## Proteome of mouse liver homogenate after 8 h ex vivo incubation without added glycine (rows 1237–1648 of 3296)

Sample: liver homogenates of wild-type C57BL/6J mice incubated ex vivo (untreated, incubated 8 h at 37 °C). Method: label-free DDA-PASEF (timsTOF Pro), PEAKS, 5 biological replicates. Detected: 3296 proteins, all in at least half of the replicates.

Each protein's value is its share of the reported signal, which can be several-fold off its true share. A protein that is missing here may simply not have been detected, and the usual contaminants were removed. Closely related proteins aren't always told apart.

Gene	Description	Abundance (ppm)
Tmod3	Tropomodulin-3	86
Crip2	Cysteine-rich protein 2	85
Ddx5	Probable ATP-dependent RNA helicase DDX5	85
Anxa11	Annexin A11	85
Dctn2	Dynactin subunit 2	85
Hsdl2	Hydroxysteroid dehydrogenase-like protein 2	85
Napg	Gamma-soluble NSF attachment protein	85
Cpne3	Copine-3	85
Cdc5l	Cell division cycle 5-like protein	85
Dhrs1	Dehydrogenase/reductase SDR family member 1	85
H1-5	Histone H1.5	84
Cox5b	Cytochrome c oxidase subunit 5B, mitochondrial	84
Dync1i2	Cytoplasmic dynein 1 intermediate chain 2	83
Ociad1	OCIA domain-containing protein 1	83
Yars1	Tyrosine--tRNA ligase, cytoplasmic	83
Fggy	FGGY carbohydrate kinase domain-containing protein	83
Gfpt2	Glutamine--fructose-6-phosphate aminotransferase [isomerizing] 2	83
Man2b1	Lysosomal alpha-mannosidase	83
FAM120A	Constitutive coactivator of PPAR-gamma-like protein 1	83
Cad	Multifunctional protein CAD	83
Rad23b	UV excision repair protein RAD23 homolog B	83
Epb41l5	Band 4.1-like protein 5	83
Idi1	Isopentenyl-diphosphate Delta-isomerase 1	83
Rplp1	Large ribosomal subunit protein P1	83
Mybbp1a	Myb-binding protein 1A	83
Rpl32	Large ribosomal subunit protein eL32	83
Arpc2	Actin-related protein 2/3 complex subunit 2	82
Snrpd1	Small nuclear ribonucleoprotein Sm D1	82
Hars1	Histidine--tRNA ligase, cytoplasmic	82
Supt5h	Transcription elongation factor SPT5	82
Selenbp2	Selenium-binding protein 2	82
Gstm7	Glutathione S-transferase Mu 7	81
Mrps27	Small ribosomal subunit protein mS27	81
Gnpnat1	Glucosamine 6-phosphate N-acetyltransferase	81
Lman2	Vesicular integral-membrane protein VIP36	81
Lamc1	Laminin subunit gamma-1	81
Rexo2	Oligoribonuclease, mitochondrial	81
Poldip2	Polymerase delta-interacting protein 2	81
Trnt1	CCA tRNA nucleotidyltransferase 1, mitochondrial	81
Sh3bgrl	Adapter Sh3bgrl	81
Ufm1	Ubiquitin-fold modifier 1	81
Abce1	ATP-binding cassette sub-family E member 1	81
Nap1l4	Nucleosome assembly protein 1-like 4	81
Selenoo	Protein adenylyltransferase SelO, mitochondrial	80
Emc7	Endoplasmic reticulum membrane protein complex subunit 7	80
Picalm	Phosphatidylinositol-binding clathrin assembly protein	80
Mrpl12	Large ribosomal subunit protein bL12m	80
Adrm1	Proteasomal ubiquitin receptor ADRM1	80
Stxbp1	Syntaxin-binding protein 1	79
Nmi	N-myc-interactor	79
Tor1aip2	Torsin-1A-interacting protein 2	79
Gfm1	Elongation factor G, mitochondrial	79
Ciapin1	Anamorsin	79
Slco1b2	Solute carrier organic anion transporter family member 1B2	79
Plxnb2	Plexin-B2	79
Scrib	Protein scribble homolog	79
Tmed9	Transmembrane emp24 domain-containing protein 9	79
Prkar1a	cAMP-dependent protein kinase type I-alpha regulatory subunit	79
Mapre1	Microtubule-associated protein RP/EB family member 1	79
Samhd1	Deoxynucleoside triphosphate triphosphohydrolase SAMHD1	79
Eif3h	Eukaryotic translation initiation factor 3 subunit H	79
Fermt2	Fermitin family homolog 2	79
Fkbp1a	Peptidyl-prolyl cis-trans isomerase FKBP1A	79
Cmas	N-acylneuraminate cytidylyltransferase	79
Ppl	Periplakin	78
Guk1	Guanylate kinase	78
Dusp3	Dual specificity protein phosphatase 3	78
Ranbp2	E3 SUMO-protein ligase RanBP2	78
Atp6v0d1	V-type proton ATPase subunit d 1	78
Septin7	Septin-7	78
Eif4e	Eukaryotic translation initiation factor 4E	78
Taok3	Serine/threonine-protein kinase TAO3	78
Hmox2	Heme oxygenase 2	78
Txnrd2	Thioredoxin reductase 2, mitochondrial	77
Plaa	Phospholipase A-2-activating protein	77
Nop58	Nucleolar protein 58	77
Eif5	Eukaryotic translation initiation factor 5	77
Rps11	Small ribosomal subunit protein uS17	77
Gfus	GDP-L-fucose synthase	77
Gcsh	Glycine cleavage system H protein, mitochondrial	77
Hectd1	E3 ubiquitin-protein ligase HECTD1	77
Samm50	Sorting and assembly machinery component 50 homolog	77
Rbm47	RNA-binding protein 47	76
Psma8	Proteasome subunit alpha type-8	76
Mogs	Mannosyl-oligosaccharide glucosidase	76
Srsf1	Serine/arginine-rich splicing factor 1	76
Ifi35	Interferon-induced 35 kDa protein homolog	76
Casp8	Caspase-8	76
Pacsin3	Protein kinase C and casein kinase II substrate protein 3	76
Calu	Calumenin	76
Mug2	Murinoglobulin-2	76
Rmdn2	Regulator of microtubule dynamics protein 2	76
Myg1	MYG1 exonuclease	76
Nop56	Nucleolar protein 56	76
Slc26a1	Sulfate anion transporter 1	76
Sec23ip	SEC23-interacting protein	76
Lasp1	LIM and SH3 domain protein 1	75
Pgm3	Phosphoacetylglucosamine mutase	75
Clint1	Clathrin interactor 1	75
Rpl31	Large ribosomal subunit protein eL31	75
Retsat	All-trans-retinol 13,14-reductase	74
Aldoc	Fructose-bisphosphate aldolase C	74
Wdr5	WD repeat-containing protein 5	74
Septin9	Septin-9	74
Plg	Plasminogen	74
Mavs	Mitochondrial antiviral-signaling protein	74
Znf326	DBIRD complex subunit ZNF326	74
Gnb2	Guanine nucleotide-binding protein G(I)/G(S)/G(T) subunit beta-2	74
Stat1	Signal transducer and activator of transcription 1	74
Mia3	Transport and Golgi organization protein 1 homolog	74
Dlg1	Disks large homolog 1	74
Pex5	Peroxisomal targeting signal 1 receptor	74
Hp	Haptoglobin	74
Tnpo1	Transportin-1	74
Parva	Alpha-parvin	74
Gnai2	Guanine nucleotide-binding protein G(i) subunit alpha-2	73
Bax	Apoptosis regulator BAX	73
Cnp	2',3'-cyclic-nucleotide 3'-phosphodiesterase	73
Cops6	COP9 signalosome complex subunit 6	73
Srm	Spermidine synthase	73
Col14a1	Collagen alpha-1(XIV) chain	73
Apoa1	Apolipoprotein A-I	73
Lima1	LIM domain and actin-binding protein 1	73
Anxa1	Annexin A1	73
Cyp4a14	Cytochrome P450 4A14	73
Skic8	Superkiller complex protein 8	72
H2ac20	Histone H2A type 2-C	72
Ap3d1	AP-3 complex subunit delta-1	72
Stat3	Signal transducer and activator of transcription 3	72
L2hgdh	L-2-hydroxyglutarate dehydrogenase, mitochondrial	72
Tomm40	Mitochondrial import receptor subunit TOM40 homolog	72
Cops7a	COP9 signalosome complex subunit 7a	72
Eif4g1	Eukaryotic translation initiation factor 4 gamma 1	72
Tdo2	Tryptophan 2,3-dioxygenase	71
Xpnpep1	Xaa-Pro aminopeptidase 1	71
Magohb	Protein mago nashi homolog 2	71
Gsta1	Glutathione S-transferase A1	71
Arf3	ADP-ribosylation factor 3	71
Nln	Neurolysin, mitochondrial	71
Ap1m1	AP-1 complex subunit mu-1	71
Gps1	COP9 signalosome complex subunit 1	71
Mesd	LRP chaperone MESD	71
Acot4	Peroxisomal succinyl-coenzyme A thioesterase	71
Abhd11	sn-1-specific diacylglycerol lipase ABHD11	71
Pitrm1	Presequence protease, mitochondrial	71
Ctsh	Pro-cathepsin H	71
Gabarapl1	Gamma-aminobutyric acid receptor-associated protein-like 1	71
Cyp4v2	Cytochrome P450 4V2	71
Psmb5	Proteasome subunit beta type-5	71
Sf3a1	Splicing factor 3A subunit 1	71
Mov10	Putative helicase MOV-10	70
Hnmt	Histamine N-methyltransferase	70
Bgn	Biglycan	70
Top1	DNA topoisomerase 1	70
Acot12	Acetyl-coenzyme A thioesterase	70
Lsm2	U6 snRNA-associated Sm-like protein LSm2	70
Stxbp3	Syntaxin-binding protein 3	70
Eif4g2	Eukaryotic translation initiation factor 4 gamma 2	70
Sgpl1	Sphingosine-1-phosphate lyase 1	70
Epn1	Epsin-1	69
Gbp2	Guanylate-binding protein 2	69
Pak2	Serine/threonine-protein kinase PAK 2	69
Gda	Guanine deaminase	69
Abcg2	Broad substrate specificity ATP-binding cassette transporter ABCG2	69
Sacm1l	Phosphatidylinositol-3-phosphatase SAC1	69
Atl3	Atlastin-3	69
Srsf2	Serine/arginine-rich splicing factor 2	69
Metap1	Methionine aminopeptidase 1	69
Hspa4l	Heat shock 70 kDa protein 4L	68
Carhsp1	Calcium-regulated heat stable protein 1	68
Prrc1	Protein PRRC1	68
Adss1	Adenylosuccinate synthetase isozyme 1	68
Ttc39c	Tetratricopeptide repeat protein 39C	68
Hsd3b5	NADPH-dependent 3-keto-steroid reductase Hsd3b5	68
Keg1	Glycine N-acyltransferase-like protein Keg1	68
Gimap9	GTPase IMAP family member 9	68
Maoa	Amine oxidase [flavin-containing] A	68
Gusb	Beta-glucuronidase	68
Zc3h15	Zinc finger CCCH domain-containing protein 15	68
Ngly1	Peptide-N(4)-(N-acetyl-beta-glucosaminyl)asparagine amidase	68
Ufl1	E3 UFM1-protein ligase 1	68
Cyp2j5	Cytochrome P450 2J5	68
Pabpn1	Polyadenylate-binding protein 2	67
Eif3k	Eukaryotic translation initiation factor 3 subunit K	67
Lgals3bp	Galectin-3-binding protein	67
Dhx15	ATP-dependent RNA helicase DHX15	67
Rps23	Small ribosomal subunit protein uS12	67
Csde1	Cold shock domain-containing protein E1	67
Denr	Density-regulated protein	66
Pcyt1a	Choline-phosphate cytidylyltransferase A	66
Hsd17b6	17-beta-hydroxysteroid dehydrogenase type 6	66
Rbp1	Retinol-binding protein 1	66
Crkl	Crk-like protein	66
Eif3j1	Eukaryotic translation initiation factor 3 subunit J-A	66
Washc2	WASH complex subunit 2	66
Hspa1b	Heat shock 70 kDa protein 1B	66
Tardbp	TAR DNA-binding protein 43	66
Mtrex	Exosome RNA helicase MTR4	65
Glrx5	Glutaredoxin-related protein 5, mitochondrial	65
Metap2	Methionine aminopeptidase 2	65
Zc3hav1	Zinc finger CCCH-type antiviral protein 1	65
Api5	Apoptosis inhibitor 5	65
Slc25a22	Mitochondrial glutamate carrier 1	65
Cox5a	Cytochrome c oxidase subunit 5A, mitochondrial	65
Ppt1	Palmitoyl-protein thioesterase 1	65
Cyp4f14	Leukotriene-B4 omega-hydroxylase 3	65
Nucb1	Nucleobindin-1	65
Abcc3	ATP-binding cassette sub-family C member 3	64
Slc25a23	Mitochondrial adenyl nucleotide antiporter SLC25A23	64
Pigr	Polymeric immunoglobulin receptor	64
Myl6	Myosin light polypeptide 6	64
Cdh2	Cadherin-2	64
Etnppl	Ethanolamine-phosphate phospho-lyase	64
Rab5c	Ras-related protein Rab-5C	64
Xpnpep3	Xaa-Pro aminopeptidase 3	64
Bub3	Mitotic checkpoint protein BUB3	64
Myo18a	Unconventional myosin-XVIIIa	64
Mup2	Major urinary protein 2	63
Napa	Alpha-soluble NSF attachment protein	63
Uba3	NEDD8-activating enzyme E1 catalytic subunit	63
Cyp51a1	Lanosterol 14-alpha demethylase	63
Kpna1	Importin subunit alpha-5	63
Vtn	Vitronectin	63
Nedd4	E3 ubiquitin-protein ligase NEDD4	63
Pctp	Phosphatidylcholine transfer protein	63
Cryl1	Lambda-crystallin homolog	63
Rpe	Ribulose-phosphate 3-epimerase	62
Acbd5	Acyl-CoA-binding domain-containing protein 5	62
Gmps	GMP synthase [glutamine-hydrolyzing]	62
Kctd12	BTB/POZ domain-containing protein KCTD12	62
Yme1l1	ATP-dependent zinc metalloprotease YME1L1	62
Alyref	THO complex subunit 4	62
Fads2	Acyl-CoA 6-desaturase	61
Gars1	Glycine--tRNA ligase	61
P06330	Ig heavy chain V region AC38 205.12	61
Nae1	NEDD8-activating enzyme E1 regulatory subunit	61
Smarcc2	SWI/SNF complex subunit SMARCC2	61
Atp6v1e1	V-type proton ATPase subunit E 1	61
Stard5	StAR-related lipid transfer protein 5	61
Cbr4	3-oxoacyl-[acyl-carrier-protein] reductase	61
Thop1	Thimet oligopeptidase	61
Pex14	Peroxisomal membrane protein PEX14	61
Dnajb12	DnaJ homolog subfamily B member 12	61
Tsfm	Elongation factor Ts, mitochondrial	61
Steap4	Metalloreductase STEAP4	61
Exoc4	Exocyst complex component 4	61
Npepps	Puromycin-sensitive aminopeptidase	61
Cbx1	Chromobox protein homolog 1	61
Actr1b	Beta-centractin	60
Snrnp200	U5 small nuclear ribonucleoprotein 200 kDa helicase	60
Lsm8	U6 snRNA-associated Sm-like protein LSm8	60
Ggcx	Vitamin K-dependent gamma-carboxylase	60
Pmpcb	Mitochondrial-processing peptidase subunit beta	60
Hsd3b3	3 beta-hydroxysteroid dehydrogenase/Delta 5-->4-isomerase type 3	60
Arpc5l	Actin-related protein 2/3 complex subunit 5-like protein	60
Drg1	Developmentally-regulated GTP-binding protein 1	60
Acmsd	2-amino-3-carboxymuconate-6-semialdehyde decarboxylase	60
Sh3gl1	Endophilin-A2	60
Khdrbs1	KH domain-containing, RNA-binding, signal transduction-associated protein 1	59
Endog	Endonuclease G, mitochondrial	59
Rps15a	Small ribosomal subunit protein uS8	59
Ablim1	Actin-binding LIM protein 1	59
Aspscr1	Tether containing UBX domain for GLUT4	59
Timm44	Mitochondrial import inner membrane translocase subunit TIM44	59
Mtx2	Metaxin-2	59
Dhrs11	Dehydrogenase/reductase SDR family member 11	59
Eif4a3	Eukaryotic initiation factor 4A-III	59
Sf3b6	Splicing factor 3B subunit 6	58
Preb	Guanine nucleotide-exchange factor SEC12	58
Nadsyn1	Glutamine-dependent NAD(+) synthetase	58
Khsrp	Far upstream element-binding protein 2	58
Mocs3	Adenylyltransferase and sulfurtransferase MOCS3	58
Sult1b1	Sulfotransferase 1B1	58
Adsl	Adenylosuccinate lyase	58
Cnn3	Calponin-3	58
Ppp5c	Serine/threonine-protein phosphatase 5	58
Cp	Ceruloplasmin	58
Srprb	Signal recognition particle receptor subunit beta	58
Rab18	Ras-related protein Rab-18	58
Raly	RNA-binding protein Raly	57
Gale	UDP-glucose 4-epimerase	57
Aprt	Adenine phosphoribosyltransferase	57
Pdhx	Pyruvate dehydrogenase protein X component, mitochondrial	57
Cds2	Phosphatidate cytidylyltransferase 2	57
Ndufaf2	NADH dehydrogenase [ubiquinone] 1 alpha subcomplex assembly factor 2	57
Kpna4	Importin subunit alpha-3	57
Ube2d2	Ubiquitin-conjugating enzyme E2 D2	57
Coq7	NADPH-dependent 3-demethoxyubiquinone 3-hydroxylase, mitochondrial	57
Vps4b	Vacuolar protein sorting-associated protein 4B	57
Acnat1	Acyl-coenzyme A amino acid N-acyltransferase 1	57
Cyp7b1	Cytochrome P450 7B1	57
Abcf1	ATP-binding cassette sub-family F member 1	57
Casp3	Caspase-3	57
Slc25a12	Electrogenic aspartate/glutamate antiporter SLC25A12, mitochondrial	57
Nomo1	BOS complex subunit NOMO1	57
Cops8	COP9 signalosome complex subunit 8	57
Usp47	Ubiquitin carboxyl-terminal hydrolase 47	57
Ptcd3	Small ribosomal subunit protein mS39	57
Psmb10	Proteasome subunit beta type-10	57
Eps8l2	Epidermal growth factor receptor kinase substrate 8-like protein 2	56
Ube4b	Ubiquitin conjugation factor E4 B	56
Cops2	COP9 signalosome complex subunit 2	56
Gmppb	Mannose-1-phosphate guanylyltransferase catalytic subunit beta	56
Rigi	Antiviral innate immune response receptor RIG-I	56
Ptpa	Serine/threonine-protein phosphatase 2A activator	56
Slc22a1	Solute carrier family 22 member 1	56
Hnrnpa0	Heterogeneous nuclear ribonucleoprotein A0	56
Csrp3	Cysteine and glycine-rich protein 3	56
Ranbp1	Ran-specific GTPase-activating protein	56
Nedd8	Ubiquitin-like protein NEDD8	56
Rab10	Ras-related protein Rab-10	56
Sf3b1	Splicing factor 3B subunit 1	55
Acsf3	Malonate--CoA ligase ACSF3, mitochondrial	55
Ufd1	Ubiquitin recognition factor in ER-associated degradation protein 1	55
Ndufb5	NADH dehydrogenase [ubiquinone] 1 beta subcomplex subunit 5, mitochondrial	55
Mat2b	Methionine adenosyltransferase 2 subunit beta	55
Diaph1	Protein diaphanous homolog 1	55
Ldhb	L-lactate dehydrogenase B chain	54
Csnk2b	Casein kinase II subunit beta	54
Hmbs	Porphobilinogen deaminase	54
Fkbp8	Peptidyl-prolyl cis-trans isomerase FKBP8	54
Hpx	Hemopexin	54
Cul1	Cullin-1	54
Bola1	BolA-like protein 1	54
Txndc12	Thioredoxin domain-containing protein 12	54
Myo1c	Unconventional myosin-Ic	53
H2-K1	H-2 class I histocompatibility antigen, K-B alpha chain	53
Rps27l	Small ribosomal subunit protein eS27-like	53
Mapk1	Mitogen-activated protein kinase 1	53
Erc1	ELKS/Rab6-interacting/CAST family member 1	53
Dhcr24	Delta(24)-sterol reductase	53
Tpp1	Tripeptidyl-peptidase 1	53
Stx12	Syntaxin-12	53
Fads1	Acyl-CoA (8-3)-desaturase	53
Eif3i	Eukaryotic translation initiation factor 3 subunit I	53
Tbcel	Tubulin-specific chaperone cofactor E-like protein	53
Ctsa	Lysosomal protective protein	53
Mrps31	Small ribosomal subunit protein mS31	53
Strn	Striatin	53
Plin3	Perilipin-3	53
Hcls1	Hematopoietic lineage cell-specific protein	53
Ero1a	ERO1-like protein alpha	53
Osbp	Oxysterol-binding protein 1	53
Dtx3l	E3 ubiquitin-protein ligase DTX3L	52
Gas2	Growth arrest-specific protein 2	52
Clpx	ATP-dependent clpX-like chaperone, mitochondrial	52
Hp1bp3	Heterochromatin protein 1-binding protein 3	52
Parp1	Poly [ADP-ribose] polymerase 1	52
Appl1	DCC-interacting protein 13-alpha	52
Impdh2	Inosine-5'-monophosphate dehydrogenase 2	52
Huwe1	E3 ubiquitin-protein ligase HUWE1	52
Stam	Signal transducing adapter molecule 1	52
Mrps7	Small ribosomal subunit protein uS7m	52
Prps2	Ribose-phosphate pyrophosphokinase 2	52
Col6a6	Collagen alpha-6(VI) chain	52
Tjp2	Tight junction protein 2	52
Nudt5	ADP-sugar pyrophosphatase	52
Nsdhl	Sterol-4-alpha-carboxylate 3-dehydrogenase, decarboxylating	52
Ddx39a	ATP-dependent RNA helicase DDX39A	52
Tmed4	Transmembrane emp24 domain-containing protein 4	52
Chp1	Calcineurin B homologous protein 1	52
Psme3	Proteasome activator complex subunit 3	52
Hnrnph1	Heterogeneous nuclear ribonucleoprotein H	52
Agfg2	Arf-GAP domain and FG repeat-containing protein 2	52
Eloc	Elongin-C	52
Eif4b	Eukaryotic translation initiation factor 4B	52
Pgp	Glycerol-3-phosphate phosphatase	51
Galnt2	Polypeptide N-acetylgalactosaminyltransferase 2	51
Plcb1	1-phosphatidylinositol 4,5-bisphosphate phosphodiesterase beta-1	51
Snu13	NHP2-like protein 1	51
Xrn2	5'-3' exoribonuclease 2	51
Snx12	Sorting nexin-12	51
Emc1	ER membrane protein complex subunit 1	51
Acbd3	Golgi resident protein GCP60	51
Tbcb	Tubulin-folding cofactor B	51
Memo1	Protein MEMO1	51
Cnpy3	Protein canopy homolog 3	51
Gsn	Gelsolin	50
Lztfl1	Leucine zipper transcription factor-like protein 1	50
Ap3b1	AP-3 complex subunit beta-1	50
Tpm3	Tropomyosin alpha-3 chain	50
Gnb1	Guanine nucleotide-binding protein G(I)/G(S)/G(T) subunit beta-1	50
Ctsc	Dipeptidyl peptidase 1	50
Pgrmc2	Membrane-associated progesterone receptor component 2	50
Sepsecs	O-phosphoseryl-tRNA(Sec) selenium transferase	50
Flot1	Flotillin-1	50
Pafah1b1	Platelet-activating factor acetylhydrolase IB subunit beta	50
Mrpl15	Large ribosomal subunit protein uL15m	50
Grb2	Growth factor receptor-bound protein 2	50
Serpinb1a	Leukocyte elastase inhibitor A	50
Hao2	2-Hydroxyacid oxidase 2	50
Atp6v1d	V-type proton ATPase subunit D	50
Gpam	Glycerol-3-phosphate acyltransferase 1, mitochondrial	49
Abcb4	Phosphatidylcholine translocator ABCB4	49
Eps15l1	Epidermal growth factor receptor substrate 15-like 1	49
Klkb1	Plasma kallikrein	49
Emc8	ER membrane protein complex subunit 8	49
S100a9	Protein S100-A9	49
Auh	Methylglutaconyl-CoA hydratase, mitochondrial	49
Ddx17	Probable ATP-dependent RNA helicase DDX17	49
Scamp3	Secretory carrier-associated membrane protein 3	49
Alcam	CD166 antigen	49
Gart	Trifunctional purine biosynthetic protein adenosine-3	49
Lyplal1	Lysophospholipase-like protein 1	49
Tatdn1	Deoxyribonuclease TATDN1	49
Selenof	Selenoprotein F	49
Eml4	Echinoderm microtubule-associated protein-like 4	49
Atpaf1	ATP synthase mitochondrial F1 complex assembly factor 1	49
Supt16h	FACT complex subunit SPT16	49
Gne	Bifunctional UDP-N-acetylglucosamine 2-epimerase/N-acetylmannosamine kinase	49
Npepl1	Probable aminopeptidase NPEPL1	49
Esyt1	Extended synaptotagmin-1	49